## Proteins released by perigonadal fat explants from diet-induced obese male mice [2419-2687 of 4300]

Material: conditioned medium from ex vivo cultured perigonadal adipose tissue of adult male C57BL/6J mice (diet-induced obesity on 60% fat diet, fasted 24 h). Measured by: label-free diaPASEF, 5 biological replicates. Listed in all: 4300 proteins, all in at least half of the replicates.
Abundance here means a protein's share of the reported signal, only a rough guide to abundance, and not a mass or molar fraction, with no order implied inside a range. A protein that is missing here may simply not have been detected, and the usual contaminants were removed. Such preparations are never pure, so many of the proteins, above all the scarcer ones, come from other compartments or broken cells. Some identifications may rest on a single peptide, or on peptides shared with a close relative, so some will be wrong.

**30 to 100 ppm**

| Gene name | Accession |
| --- | --- |
| Abce1 | P61222 |
| Acsf3 | Q3URE1 |
| Ankdd1b | Q14DN9 |
| Arfgap1 | Q9EPJ9 |
| Arhgap18 | Q8K0Q5 |
| Arhgef1 | Q61210 |
| Bloc1s5 | Q8R015 |
| Bmp1 | P98063 |
| Btf3 | Q64152 |
| Castor1 | Q9CWQ8 |
| Ccdc6 | D3YZP9 |
| Cd99l2 | Q8BIF0 |
| Cdc42ep4 | Q9JM96 |
| Chm | Q9QXG2 |
| Cnpy4 | Q8BQ47 |
| Cpt2 | P52825 |
| Ctdspl | P58465 |
| Cxadr | P97792 |
| Dcaf8 | Q8N7N5 |
| Dctn5 | Q9QZB9 |
| Drg1 | P32233 |
| Dynlt1 | P51807 |
| Efna5 | O08543 |
| Eif4g3 | Q80XI3 |
| Erc1 | Q99MI1 |
| Exoc8 | Q6PGF7 |
| Fcsk | Q7TMC8 |
| Fto | Q8BGW1 |
| Gas1 | Q01721 |
| Gid8 | Q9D7M1 |
| Glrx5 | Q80Y14 |
| Gmds | Q8K0C9 |
| Hlcs | Q920N2 |
| Hycc1 | Q6P9N1 |
| Hycc2 | Q8C729 |
| Ifi30 | Q9ESY9 |
| Ifit3 | Q64345 |
| Ift25 | Q9D6H2 |
| Igf2r | Q07113 |
| Kras | P32883 |
| Lcn2 | P11672 |
| Lemd2 | Q6DVA0 |
| Lrba | Q9ESE1 |
| Lrrn4 | P59383 |
| Map6 | Q7TSJ2 |
| Mib1 | Q80SY4 |
| Ndufs6 | P52503 |
| Nt5c3a | Q9D020 |
| Nudt14 | Q9D142 |
| Ogfr | Q99PG2 |
| Pdhb | Q9D051 |
| Polr2h | Q923G2 |
| Ppil3 | Q9D6L8 |
| Ppp4r1 | Q8K2V1 |
| Prpf19 | Q99KP6 |
| Ptprd | Q64487 |
| Rab11fip5 | Q8R361 |
| Rab3gap1 | Q80UJ7 |
| Rab3gap2 | Q8BMG7 |
| Rcc2 | Q8BK67 |
| Rpl37a | P61514 |
| Rtn4rl2 | Q7M6Z0 |
| Sar1a | P36536 |
| Sarnp | Q9D1J3 |
| Sash1 | P59808 |
| Scpep1 | Q920A5 |
| Scrn2 | Q8VCA8 |
| Serhl | Q9EPB5 |
| Serpine2 | Q07235 |
| Shoc2 | O88520 |
| Snf8 | Q9CZ28 |
| Srpra | Q9DBG7 |
| Stx2 | Q00262 |
| Tardbp | Q921F2 |
| Tmf1 | B9EKI3 |
| Top2b | Q64511 |
| Tpp1 | O89023 |
| Tra2b | P62996 |
| Trip10 | Q8CJ53 |
| Tubal3 | Q3UX10 |
| Ube2o | Q6ZPJ3 |
| Usp10 | P52479 |
| Usp8 | Q80U87 |
| Vps50 | Q8CI71 |
| Vps53 | Q8CCB4 |
| Zng1 | Q8VEH6 |
| Zyg11b | Q3UFS0 |

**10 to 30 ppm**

| Gene name | Protein id |
| --- | --- |
| Acp2 | P24638 |
| Adap2 | Q8R2V5 |
| Aida | Q8C4Q6 |
| Alyref | O08583 |
| Ang | P21570 |
| Anxa3 | O35639 |
| Arfgef1 | G3X9K3 |
| Arg1 | Q61176 |
| Arhgef12 | Q8R4H2 |
| Arhgef6 | Q8K4I3 |
| Arl2 | Q9D0J4 |
| Arl2bp | Q9D385 |
| Armh3 | Q6PD19 |
| Asph | Q8BSY0 |
| Atp5pb | Q9CQQ7 |
| Atp6ap1 | Q9R1Q9 |
| Atxn3 | Q9CVD2 |
| Bccip | Q9CWI3 |
| Bcl7b | Q921K9 |
| Brcc3 | P46737 |
| Btnl9 | Q8BJE2 |
| Cad | B2RQC6 |
| Cbfb | Q08024 |
| Cbx3 | P23198 |
| Ccdc91 | Q9D8L5 |
| Ccl8 | Q9Z121 |
| Cdc5l | Q6A068 |
| Ces1e | Q64176 |
| Cfap36 | Q8C6E0 |
| Ckmt1/Ckmt2 | P30275 |
| Cnn2 | Q08093 |
| Coa7 | Q921H9 |
| Csnk2a1 | Q60737 |
| Csrp2 | P97314 |
| Cyp2e1 | Q05421 |
| D3Ertd751e | Q8BGN2 |
| Dcun1d2 | Q8BZJ7 |
| Dennd10 | Q9D8N2 |
| Dguok | Q9QX60 |
| Dnajc24 | Q91ZF0 |
| Dnajc7 | Q9QYI3 |
| Dnajc8 | Q6NZB0 |
| Dohh | Q99LN9 |
| Echdc3 | Q9D7J9 |
| Edc4 | Q3UJB9 |
| Elp3 | Q9CZX0 |
| Eml4 | Q3UMY5 |
| Eps8 | Q08509 |
| Exoc4 | O35382 |
| Exoc5 | Q3TPX4 |
| Fadd | Q61160 |
| Fam91a1 | Q3UVG3 |
| Fau | P62862 |
| Fbxo3 | Q9DC63 |
| Fbxo7 | Q3U7U3 |
| Fcn1 | O70165 |
| Fkbp10 | Q61576 |
| Gcn1 | E9PVA8 |
| Gmpr | Q9DCZ1 |
| Gnai3 | Q9DC51 |
| Gng2 | P63213 |
| Golga5 | Q9QYE6 |
| Gorasp1 | Q91X51 |
| Gprin3 | Q8BWS5 |
| Gsk3a | Q2NL51 |
| Hacl1 | Q9QXE0 |
| Hadha | Q8BMS1 |
| Hmgb2 | P30681 |
| Hnrnpul1 | Q8VDM6 |
| Htra2 | Q9JIY5 |
| Hyal1 | Q91ZJ9 |
| Ifit2 | Q64112 |
| Igkv6-17 | P01633 |
| Impdh2 | P24547 |
| Ipo4 | Q8VI75 |
| Isg15 | Q64339 |
| Itgb1 | P09055 |
| Itgbl1 | Q8VDV0 |
| Jag1 | Q9QXX0 |
| Kdsr | Q6GV12 |
| Khk | P97328 |
| Kifbp | Q6ZPU9 |
| Klhdc7a | A2APT9 |
| Krt7 | Q9DCV7 |
| Ktn1 | Q61595 |
| Lama5 | Q61001 |
| Lamp1 | P11438 |
| Ldb3 | Q9JKS4 |
| Lgalsl | Q8VED9 |
| Luc7l2 | Q7TNC4 |
| Map1b | P14873 |
| Marcksl1 | P28667 |
| Mbnl1 | Q9JKP5 |
| Mesd | Q9ERE7 |
| Mettl26 | Q9DCS2 |
| Mms19 | Q9D071 |
| Mon2 | Q80TL7 |
| Mtm1 | Q9Z2C5 |
| Mtrex | Q9CZU3 |
| Mtss1 | Q8R1S4 |
| Mup20 | Q5FW60 |
| Mycbp2 | Q7TPH6 |
| Myl4 | P09541 |
| Myo18a | Q9JMH9 |
| Nek7 | Q9ES74 |
| Nherf2 | Q9JHL1 |
| Nipsnap2 | O55126 |
| Nsdhl | Q9R1J0 |
| Nudcd3 | Q8R1N4 |
| Nup93 | Q8BJ71 |
| Oaf | Q8QZR4 |
| Oga | Q9EQQ9 |
| Osbpl8 | B9EJ86 |
| Osgep | Q8BWU5 |
| Pcyt1a | P49586 |
| Pdcd4 | Q61823 |
| Pdlim3 | O70209 |
| Pfdn1 | Q9CWM4 |
| Phactr4 | Q501J7 |
| Pik3cb | Q8BTI9 |
| Pkn2 | Q8BWW9 |
| Pla2g15 | Q8VEB4 |
| Plau | P06869 |
| Plaur | P35456 |
| Plek | Q9JHK5 |
| Pnpo | Q91XF0 |
| Ppif | Q99KR7 |
| Ppp1r12b | Q8BG95 |
| Ppp1r1a | Q9ERT9 |
| Ppp1r21 | Q3TDD9 |
| Ppt1 | O88531 |
| Prkaa1 | Q5EG47 |
| Psme3ip1 | Q91WE2 |
| Ptk2 | P34152 |
| Rab24 | P35290 |
| Rbpms | Q9WVB0 |
| Rnf11 | Q9QYK7 |
| Rnf25 | Q9QZR0 |
| Rpl13a | P19253 |
| Rpn1 | Q91YQ5 |
| Sec16a | E9QAT4 |
| Sema7a | Q9QUR8 |
| Sephs2 | P97364 |
| Septin6 | Q9R1T4 |
| Sf3b4 | Q8QZY9 |
| Sfr1 | Q8BP27 |
| Sh3gl1 | Q62419 |
| Slc3a2 | P10852 |
| Slc9a1 | Q61165 |
| Smpdl3b | P58242 |
| Smu1 | Q3UKJ7 |
| Spp1 | P10923 |
| Ssu72 | Q9CY97 |
| Suox | Q8R086 |
| Swap70 | Q6A028 |
| Tbc1d10b | Q8BHL3 |
| Tbc1d17 | Q8BYH7 |
| Tbc1d5 | Q80XQ2 |
| Tfrc | Q62351 |
| Thg1l | Q9CY52 |
| Tial1 | P70318 |
| Timp1 | P12032 |
| Tmem167a | Q9CR64 |
| Tmem205 | Q91XE8 |
| Tmem254 | P0DN89 |
| Tprkb | Q8QZZ7 |
| Trmt5 | Q9D0C4 |
| Trmt6 | Q8CE96 |
| Tufm | Q8BFR5 |
| Ubxn6 | Q99PL6 |
| Unc45a | Q99KD5 |
| Urm1 | Q9D2P4 |
| Usp39 | Q3TIX9 |
| Uxt | Q9WTZ0 |
| Washc1 | Q8VDD8 |
| Wdsub1 | Q9D0I6 |
| Wipi1 | Q8R3E3 |
| Yme1l1 | O88967 |
| Zc3h15 | Q3TIV5 |
| Zfand1 | Q8BFR6 |
| Znrf2 | Q71FD5 |
| Zscan20 | B2KFW1 |